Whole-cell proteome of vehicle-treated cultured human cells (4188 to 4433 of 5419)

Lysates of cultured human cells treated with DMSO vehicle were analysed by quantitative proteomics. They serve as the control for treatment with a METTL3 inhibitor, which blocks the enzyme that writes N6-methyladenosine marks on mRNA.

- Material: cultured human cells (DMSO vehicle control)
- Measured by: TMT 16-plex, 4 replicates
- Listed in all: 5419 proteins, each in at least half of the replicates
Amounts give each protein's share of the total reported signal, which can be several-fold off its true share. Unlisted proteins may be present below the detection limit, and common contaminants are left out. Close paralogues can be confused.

Symbol,Share (ppm)
TXLNG,7.8
MORC3,7.8
BAG5,7.8
ADGRF5,7.8
HINT3,7.8
RPS19BP1,7.8
KIRREL1,7.8
PSMB9,7.8
HIRA,7.8
ISCU,7.7
SLC1A4,7.7
CRKL,7.7
TBC1D23,7.7
SMG9,7.7
MARK2,7.7
SCLY,7.7
UQCC1,7.7
TMEM181,7.7
RNASEL,7.7
MTG2,7.7
TCN2,7.7
MLYCD,7.7
PEX11B,7.7
REEP3,7.6
TMEM50B,7.6
CNOT11,7.6
NOL10,7.6
HEATR5A,7.6
PPME1,7.6
UBE2R2,7.6
RWDD1,7.6
MCMBP,7.6
ENDOG,7.5
SHKBP1,7.5
OSBPL1A,7.5
YOD1,7.5
PIK3R1,7.5
COPS7B,7.5
FNBP1,7.5
ASL,7.4
CAMSAP2,7.4
USP3,7.4
OGFOD3,7.4
MPHOSPH8,7.4
PTGS2,7.4
NGLY1,7.4
SEMA4D,7.4
CCDC137,7.4
DSN1,7.4
TATDN1,7.4
TMCO6,7.3
LRRC1,7.3
NDUFA11,7.3
CHPF2,7.3
INHBA,7.3
ZC3H7B,7.3
MED24,7.3
NANP,7.3
BOP1,7.3
LYRM4,7.3
HAT1,7.3
GRIPAP1,7.3
CALCOCO1,7.3
PBRM1,7.3
TMEM209,7.3
ARMC8,7.2
MST1R,7.2
TNFRSF11B,7.2
AIMP2,7.2
ATP11B,7.2
PDF,7.2
EIF2B2,7.2
TRMT1,7.2
USP17L4,7.2
APOL3,7.2
REEP6,7.2
GLE1,7.2
PARD6B,7.2
SLC9A7,7.2
GNL3L,7.2
FNBP1L,7.2
KDM1A,7.2
LLGL2,7.2
BORCS6,7.2
ACTR8,7.2
SPPL2B,7.1
PPIC,7.1
UBR5,7.1
ITGB5,7.1
VIPAS39,7.1
IRF3,7.1
ZG16B,7.1
EFNA5,7.1
LAGE3,7.1
FNTA,7.1
ACTR10,7.1
GTF2B,7.1
UBIAD1,7.1
ARID4A,7.1
POLR1F,7.1
ANAPC10,7.1
MTMR14,7.1
CHD1,7
LIMD1,7
ICAM5,7
MICB,7
NOL6,7
ATPAF1,7
DNAJC21,7
MAPRE2,7
VIPR1,7
SPIN1,7
TOM1L2,7
FAM118B,7
GDAP1,7
SNX9,7
IGSF8,7
YIPF5,7
ARHGEF11,6.9
RAB29,6.9
DYNLT1,6.9
DDX18,6.9
SDC1,6.9
TRAPPC13,6.9
COQ8A,6.9
LLGL1,6.9
CYHR1,6.9
RSRC2,6.9
BABAM1,6.8
SUCO,6.8
RANBP3,6.8
BACE1,6.8
IGFBPL1,6.8
EXD2,6.8
DCK,6.8
PARD3,6.8
SPG21,6.8
RNF167,6.8
MEN1,6.8
ZFP91,6.7
SEMA3A,6.7
HAPLN3,6.7
NUP42,6.7
G6PC3,6.7
COX17,6.7
GATB,6.7
ZMAT2,6.7
POLE,6.7
SENP3,6.7
ARMC9,6.7
ANGPTL2,6.7
BMP2K,6.7
AARSD1,6.7
ATR,6.7
KIF2C,6.7
MRPL14,6.7
GTF2F2,6.7
DCTD,6.6
MZT2B,6.6
GGA3,6.6
DCBLD1,6.6
CORO7,6.6
TDP2,6.6
LRP8,6.6
RUNX1,6.6
STARD3,6.6
MT2A,6.6
CKAP2,6.6
RABGEF1,6.6
WDR41,6.6
OXNAD1,6.6
COL18A1,6.6
SERPINB2,6.6
PHIP,6.6
COA1,6.6
ALDH5A1,6.6
VWA8,6.5
TAB2,6.5
RBM34,6.5
NFIX,6.5
SMIM26,6.5
NSMCE1,6.5
AP3M1,6.5
EVPL,6.5
INTS2,6.5
DIPK1A,6.5
MNAT1,6.4
MINDY3,6.4
CTBS,6.4
WDR36,6.4
DHX32,6.4
ALG11,6.4
SMARCAD1,6.4
TMEM163,6.4
BRAP,6.4
C1S,6.4
ZEB1,6.4
PTGR1,6.4
LSM1,6.4
EPN1,6.4
WASHC5,6.4
NOTCH1,6.4
SCD5,6.4
CLIC6,6.3
CCDC80,6.3
NAT14,6.3
DHX36,6.3
RINT1,6.3
NSA2,6.3
CLASP2,6.3
TRIM3,6.3
RIDA,6.3
RPAP1,6.3
FCHSD1,6.3
INO80C,6.3
SH3BP4,6.3
LFNG,6.3
PEAR1,6.3
APOE,6.3
PDZD11,6.3
HNMT,6.2
GID8,6.2
TGFBR1,6.2
CHD2,6.2
ASCC1,6.2
USP24,6.2
SDF2,6.2
GPKOW,6.2
RCSD1,6.2
GCNT2,6.2
COMMD9,6.2
CEP97,6.2
TNPO3,6.2
EML3,6.2
SRP19,6.1
LTBR,6.1
ARIH2,6.1
METTL14,6.1
VPS26C,6.1
SLC41A3,6.1
RRP1B,6.1
EEFSEC,6.1
RBKS,6.1
STS,6.1
DMXL1,6.1
TOR1A,6